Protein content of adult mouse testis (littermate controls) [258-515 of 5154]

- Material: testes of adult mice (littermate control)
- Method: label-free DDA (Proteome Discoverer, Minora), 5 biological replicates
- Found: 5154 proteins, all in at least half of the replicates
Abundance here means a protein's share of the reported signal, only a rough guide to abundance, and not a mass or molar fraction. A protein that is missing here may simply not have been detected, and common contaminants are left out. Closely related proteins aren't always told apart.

Dolichyl-diphosphooligosaccharide--protein glycosyltransferase subunit 2 (Rpn2): 0.062%; 4-trimethylaminobutyraldehyde dehydrogenase (Aldh9a1): 0.061%; Amino acid transporter heavy chain SLC3A2 (Slc3a2): 0.061%; Proteasome subunit alpha type-6 (Psma6): 0.061%; Filamin-A (Flna): 0.061%; Heterogeneous nuclear ribonucleoprotein D0 (Hnrnpd): 0.061%; Large ribosomal subunit protein uL30 (Rpl7): 0.061%; Cytoplasmic dynein 2 heavy chain 1 (Dync2h1): 0.061%; 26S proteasome non-ATPase regulatory subunit 1 (Psmd1): 0.06%; Interleukin enhancer-binding factor 3 (Ilf3): 0.06%; 26S proteasome non-ATPase regulatory subunit 2 (Psmd2): 0.06%; Ran-specific GTPase-activating protein (Ranbp1): 0.059%; Spectrin beta chain, non-erythrocytic 1 (Sptbn1): 0.059%; Nucleophosmin (Npm1): 0.059%; Basigin (Bsg): 0.059%; NM_009448_2-Tuba1c_cds: 0.058%; Glycerol kinase 2 (Gk2): 0.058%; Aldo-keto reductase family 1 member A1 (Akr1a1): 0.058%; Peroxisomal multifunctional enzyme type 2 (Hsd17b4): 0.057%; Eukaryotic translation initiation factor 5A-2 (Eif5a2): 0.057%; Talin-1 (Tln1): 0.057%; Ras-related protein Rab-11B (Rab11b): 0.056%; UDP-glucose:glycoprotein glucosyltransferase 1 (Uggt1): 0.056%; Large ribosomal subunit protein uL18 (Rpl5): 0.056%; Erlin-2 (Erlin2): 0.056%; Small ribosomal subunit protein uS8 (Rps15a): 0.056%; Cytochrome c oxidase subunit 6C (Cox6c): 0.055%; Malate dehydrogenase, cytoplasmic (Mdh1): 0.055%.
Alpha-aminoadipic semialdehyde dehydrogenase (Aldh7a1): 0.055%; Large ribosomal subunit protein eL18 (Rpl18): 0.055%; Small ribosomal subunit protein uS9 (Rps16): 0.055%; Outer dense fiber protein 1 (Odf1): 0.055%; Glutathione S-transferase Mu 7 (Gstm7): 0.054%; NM_019685_1-Ruvbl1_cds: 0.054%; Dynein axonemal heavy chain 8 (Dnah8): 0.054%; Heterogeneous nuclear ribonucleoprotein F (Hnrnpf): 0.054%; Ubiquitin carboxyl-terminal hydrolase 5 (Usp5): 0.053%; Rab GDP dissociation inhibitor beta (Gdi2): 0.053%; Transketolase (Tkt): 0.053%; Serpin B6 (Serpinb6): 0.053%; RNA-binding protein FUS (Fus): 0.052%; Murinoglobulin-1 (Mug1): 0.052%; Damage-control phosphatase ARMT1 (Armt1): 0.052%; RuvB-like 2 (Ruvbl2): 0.052%; Platelet-activating factor acetylhydrolase IB subunit beta (Pafah1b1): 0.052%; Leucine zipper transcription factor-like protein 1 (Lztfl1): 0.052%; Small ribosomal subunit protein eS8 (Rps8): 0.052%; Ubiquitin-conjugating enzyme E2 L3 (Ube2l3): 0.051%; Stathmin (Stmn1): 0.051%; WD40 repeat-containing protein SMU1 (Smu1): 0.051%; 26S proteasome regulatory subunit 7 (Psmc2): 0.051%; Disintegrin and metalloproteinase domain-containing protein 2 (Adam2): 0.051%; Acrosin-binding protein (Acrbp): 0.051%; Small ribosomal subunit protein uS13 (Rps18): 0.051%; Vacuolar protein sorting-associated protein 35 (Vps35): 0.05%; SUMO-activating enzyme subunit 2 (Uba2): 0.05%.
NM_009673_1-Anxa5_cds: 0.05%; 26S proteasome non-ATPase regulatory subunit 3 (Psmd3): 0.05%; Phenylalanine--tRNA ligase alpha subunit (Farsa): 0.05%; Small ribosomal subunit protein uS2 (Rpsa): 0.05%; Heme oxygenase 2 (Hmox2): 0.049%; DNA damage-binding protein 1 (Ddb1): 0.049%; RNA-binding protein FXR1 (Fxr1): 0.049%; Thioredoxin reductase 3 (Txnrd3): 0.049%; ADP-ribosylation factor-like protein 3 (Arl3): 0.049%; SUMO-activating enzyme subunit 1 (Sae1): 0.049%; Pre-mRNA-processing-splicing factor 8 (Prpf8): 0.049%; Histidine-rich glycoprotein (Hrg): 0.049%; Large ribosomal subunit protein uL14 (Rpl23): 0.048%; Eukaryotic translation initiation factor 3 subunit A (Eif3a): 0.048%; Small ribosomal subunit protein uS17 (Rps11): 0.048%; Small ribosomal subunit protein eS6 (Rps6): 0.048%; Proteasome subunit alpha type-4 (Psma4): 0.048%; Peptidyl-prolyl cis-trans isomerase B (Ppib): 0.047%; Small ribosomal subunit protein eS19 (Rps19): 0.047%; Spliceosome RNA helicase Ddx39b (Ddx39b): 0.047%; Inositol monophosphatase 1 (Impa1): 0.047%; Carnitine O-acetyltransferase (Crat): 0.047%; ATP-dependent RNA helicase DDX1 (Ddx1): 0.047%; ATP synthase peripheral stalk subunit OSCP, mitochondrial (Atp5po): 0.047%; Proteasome subunit beta type-5 (Psmb5): 0.047%; Peroxiredoxin-5, mitochondrial (Prdx5): 0.046%; Far upstream element-binding protein 2 (Khsrp): 0.046%; Ras-related protein Rab-2A (Rab2a): 0.046%.
Exportin-1 (Xpo1): 0.046%; Large ribosomal subunit protein uL23 (Rpl23a): 0.046%; Serine/threonine-protein kinase 31 (Stk31): 0.046%; Leukotriene A-4 hydrolase (Lta4h): 0.046%; Peroxiredoxin-4 (Prdx4): 0.045%; Protein disulfide isomerase Creld2 (Creld2): 0.045%; Eukaryotic translation initiation factor 3 subunit B (Eif3b): 0.045%; Interleukin enhancer-binding factor 2 (Ilf2): 0.045%; Carnitine O-palmitoyltransferase 2, mitochondrial (Cpt2): 0.045%; ADP-ribosylhydrolase ARH1 (Adprh): 0.045%; Programmed cell death 6-interacting protein (Pdcd6ip): 0.045%; 26S proteasome non-ATPase regulatory subunit 11 (Psmd11): 0.044%; ATP-dependent 6-phosphofructokinase, platelet type (Pfkp): 0.044%; ELAV-like protein 1 (Elavl1): 0.044%; Galectin-1 (Lgals1): 0.044%; Glutamine synthetase (Glul): 0.044%; Stalled ribosome sensor GCN1 (Gcn1): 0.044%; cAMP-dependent protein kinase type I-alpha regulatory subunit (Prkar1a): 0.044%; Methylmalonate-semialdehyde/malonate-semialdehyde dehydrogenase [acylating], mitochondrial (Aldh6a1): 0.044%; UDP-glucuronosyltransferase 1A9 (Ugt1a9): 0.044%; Transcription factor BTF3 (Btf3): 0.043%; Glycerol-3-phosphate dehydrogenase [NAD(+)], cytoplasmic (Gpd1): 0.043%; NM_009798_3-Capzb_cds: 0.043%; 26S proteasome regulatory subunit 4 (Psmc1): 0.043%; Piwi-like protein 2 (Piwil2): 0.043%; Sodium/potassium-transporting ATPase subunit alpha-1 (Atp1a1): 0.043%; Phenylalanine--tRNA ligase beta subunit (Farsb): 0.043%; D-aminoacyl-tRNA deacylase 2 (Dtd2): 0.043%.
Prolyl endopeptidase (Prep): 0.043%; ATP synthase F(1) complex subunit gamma, mitochondrial (Atp5f1c): 0.042%; Lamin-B1 (Lmnb1): 0.042%; Proteasome subunit beta type-4 (Psmb4): 0.042%; Ras-related protein Rab-15 (Rab15): 0.042%; Proteasome subunit beta type-1 (Psmb1): 0.042%; Crooked neck-like protein 1 (Crnkl1): 0.042%; Transaldolase (Taldo1): 0.042%; Cytochrome c oxidase subunit 2 (Mtco2): 0.042%; Alcohol dehydrogenase class-3 (Adh5): 0.042%; TAR DNA-binding protein 43 (Tardbp): 0.042%; U5 small nuclear ribonucleoprotein 200 kDa helicase (Snrnp200): 0.042%; Large ribosomal subunit protein uL1 (Rpl10a): 0.042%; Arginine--tRNA ligase, cytoplasmic (Rars1): 0.042%; Ubiquitin-conjugating enzyme E2 N (Ube2n): 0.042%; Importin-4 (Ipo4): 0.042%; Centromere protein V (Cenpv): 0.041%; Large ribosomal subunit protein uL2 (Rpl8): 0.041%; LanC-like protein 2 (Lancl2): 0.041%; Ubiquitin carboxyl-terminal hydrolase 7 (Usp7): 0.041%; Pericentriolar material 1 protein (Pcm1): 0.041%; Cilia- and flagella-associated protein 36 (Cfap36): 0.041%; ADP/ATP translocase 2 (Slc25a5): 0.041%; Argininosuccinate synthase (Ass1): 0.041%; Prostaglandin reductase 1 (Ptgr1): 0.041%; Phosphoglycerate kinase 1 (Pgk1): 0.041%; Eukaryotic translation initiation factor 4 gamma 3 (Eif4g3): 0.041%; 26S proteasome regulatory subunit 6A (Psmc3): 0.041%.
Palmitoyl-protein thioesterase 1 (Ppt1): 0.041%; Protein deacetylase HDAC6 (Hdac6): 0.04%; Coatomer subunit alpha (Copa): 0.04%; Gamma-enolase (Eno2): 0.04%; E3 ubiquitin-protein ligase UBR4 (Ubr4): 0.04%; DnaJ homolog subfamily A member 4 (Dnaja4): 0.04%; MORC family CW-type zinc finger protein 3 (Morc3): 0.04%; Serine/threonine-protein phosphatase 2A activator (Ptpa): 0.04%; Succinate dehydrogenase [ubiquinone] iron-sulfur subunit, mitochondrial (Sdhb): 0.04%; Testis-specific serine kinase substrate (Tsks): 0.04%; Regulator of nonsense transcripts 1 (Upf1): 0.04%; LRP chaperone MESD (Mesd): 0.04%; Poly [ADP-ribose] polymerase 1 (Parp1): 0.04%; Large proline-rich protein BAG6 (Bag6): 0.04%; Serine/threonine-protein phosphatase 2A 65 kDa regulatory subunit A alpha isoform (Ppp2r1a): 0.04%; Myelin P2 protein (Pmp2): 0.04%; Alanine--tRNA ligase, cytoplasmic (Aars1): 0.04%; Serine/threonine-protein phosphatase 5 (Ppp5c): 0.039%; Mitochondrial import receptor subunit TOM70 (Tomm70): 0.039%; Serine protease inhibitor A3C (Serpina3c): 0.039%; Dynein axonemal heavy chain 17 (Dnah17): 0.039%; Eukaryotic translation initiation factor 2 subunit 1 (Eif2s1): 0.039%; Structural maintenance of chromosomes protein 4 (Smc4): 0.039%; Large ribosomal subunit protein uL11 (Rpl12): 0.039%; NEDD8-conjugating enzyme Ubc12 (Ube2m): 0.038%; Branched-chain-amino-acid aminotransferase, mitochondrial (Bcat2): 0.038%; Large ribosomal subunit protein uL5 (Rpl11): 0.038%; Splicing factor 3B subunit 1 (Sf3b1): 0.038%.
NM_013560_1-Hspb1_cds: 0.038%; ATP-dependent RNA helicase DDX3X (Ddx3x): 0.038%; Ubiquitin-conjugating enzyme E2 variant 2 (Ube2v2): 0.038%; cAMP-dependent protein kinase catalytic subunit alpha (Prkaca): 0.038%; Carboxylesterase 1C (Ces1c): 0.037%; NM_009150_1-Selenbp1_cds: 0.037%; Cytochrome c oxidase subunit 6B2 (Cox6b2): 0.037%; Actin-histidine N-methyltransferase (Setd3): 0.037%; Retinal dehydrogenase 2 (Aldh1a2): 0.037%; 4-aminobutyrate aminotransferase, mitochondrial (Abat): 0.037%; Bifunctional purine biosynthesis protein ATIC (Atic): 0.037%; Splicing factor 3B subunit 3 (Sf3b3): 0.037%; RNA-binding protein 14 (Rbm14): 0.037%; Transcription elongation factor SPT6 (Supt6h): 0.037%; WD repeat-containing protein 62 (Wdr62): 0.037%; Eukaryotic initiation factor 4A-II (Eif4a2): 0.036%; NM_013541_1-Gstp1_cds: 0.036%; Rho GDP-dissociation inhibitor 1 (Arhgdia): 0.036%; Heterogeneous nuclear ribonucleoprotein U-like protein 1 (Hnrnpul1): 0.036%; Cell growth-regulating nucleolar protein (Lyar): 0.036%; Coatomer subunit beta' (Copb2): 0.036%; Peptidyl-prolyl cis-trans isomerase D (Ppid): 0.036%; Nucleoside diphosphate kinase B (Nme2): 0.036%; Glyoxalase domain-containing protein 4 (Glod4): 0.036%; ATP-dependent RNA helicase DHX15 (Dhx15): 0.036%; Ropporin-1-like protein (Ropn1l): 0.036%; Band 4.1-like protein 2 (Epb41l2): 0.036%; Proliferating cell nuclear antigen (Pcna): 0.036%.
DnaJ homolog subfamily A member 2 (Dnaja2): 0.036%; Nuclear pore complex protein Nup93 (Nup93): 0.036%; Pyruvate carboxylase, mitochondrial (Pc): 0.036%; Thioredoxin domain-containing protein 2 (Txndc2): 0.036%; Ubiquitin carboxyl-terminal hydrolase 9X (Usp9x): 0.036%; Adenosine 5'-monophosphoramidase HINT1 (Hint1): 0.035%; Prohibitin-2 (Phb2): 0.035%; 14-3-3 protein gamma (Ywhag): 0.035%; Proteasome subunit alpha type-7 (Psma7): 0.035%; Intermembrane lipid transfer protein VPS13A (Vps13a): 0.035%; Dihydropyrimidinase-related protein 3 (Dpysl3): 0.035%; Serine/arginine-rich splicing factor 3 (Srsf3): 0.035%; NSFL1 cofactor p47 (Nsfl1c): 0.035%; Enhancer of mRNA-decapping protein 4 (Edc4): 0.035%; Large ribosomal subunit protein eL24 (Rpl24): 0.035%; Serine/threonine-protein phosphatase PP1-beta catalytic subunit (Ppp1cb): 0.035%; WD repeat-containing protein 35 (Wdr35): 0.034%; Heterogeneous nuclear ribonucleoproteins C1/C2 (Hnrnpc): 0.034%; 14-3-3 protein beta/alpha (Ywhab): 0.034%; Small ribosomal subunit protein uS15 (Rps13): 0.034%; Nardilysin (Nrdc): 0.034%; Calcyclin-binding protein (Cacybp): 0.034%; Nuclear transition protein 2 (Tnp2): 0.034%; 14 kDa phosphohistidine phosphatase (Phpt1): 0.034%; Proteasome subunit beta type-6 (Psmb6): 0.034%; Alanine aminotransferase 2 (Gpt2): 0.034%; Microtubule-associated protein RP/EB family member 1 (Mapre1): 0.033%; 2-oxoglutarate dehydrogenase complex component E1 (Ogdh): 0.033%.
SWI/SNF-related matrix-associated actin-dependent regulator of chromatin subfamily A member 5 (Smarca5): 0.033%; Phospholipase A-2-activating protein (Plaa): 0.033%; 26S proteasome non-ATPase regulatory subunit 12 (Psmd12): 0.033%; Cytoskeleton-associated protein 5 (Ckap5): 0.033%; Large ribosomal subunit protein uL13 (Rpl13a): 0.033%; Sperm acrosome membrane-associated protein 1 (Spaca1): 0.033%; Dynactin subunit 1 (Dctn1): 0.033%; Glutaredoxin-3 (Glrx3): 0.033%; Actin-like protein 7B (Actl7b): 0.033%; Large ribosomal subunit protein eL22 (Rpl22): 0.032%; Zona pellucida-binding protein 1 (Zpbp): 0.032%; AP-2 complex subunit alpha-1 (Ap2a1): 0.032%; Small ubiquitin-related modifier 2 (Sumo2): 0.032%; Guanine nucleotide-binding protein G(i) subunit alpha-2 (Gnai2): 0.032%; NADH-cytochrome b5 reductase 3 (Cyb5r3): 0.032%; Very long-chain specific acyl-CoA dehydrogenase, mitochondrial (Acadvl): 0.032%; Dihydropteridine reductase (Qdpr): 0.032%; Large ribosomal subunit protein eL33 (Rpl35a): 0.032%; Serine/threonine-protein kinase ATR (Atr): 0.032%; Large ribosomal subunit protein eL30 (Rpl30): 0.032%; Glutamine--tRNA ligase (Qars1): 0.032%; Myosin-10 (Myh10): 0.032%; Tudor domain-containing protein 7 (Tdrd7): 0.032%; Small ribosomal subunit protein uS10 (Rps20): 0.032%; Sperm mitochondrial-associated cysteine-rich protein (Smcp): 0.032%; Clusterin (Clu): 0.031%; Myelin expression factor 2 (Myef2): 0.031%; Small ribosomal subunit protein uS11 (Rps14): 0.031%.
26S proteasome non-ATPase regulatory subunit 13 (Psmd13): 0.031%; Dynamin-2 (Dnm2): 0.031%; Isovaleryl-CoA dehydrogenase, mitochondrial (Ivd): 0.031%; Pre-mRNA-processing factor 19 (Prpf19): 0.031%; Vesicle-associated membrane protein-associated protein B (Vapb): 0.031%; Murinoglobulin-2 (Mug2): 0.031%.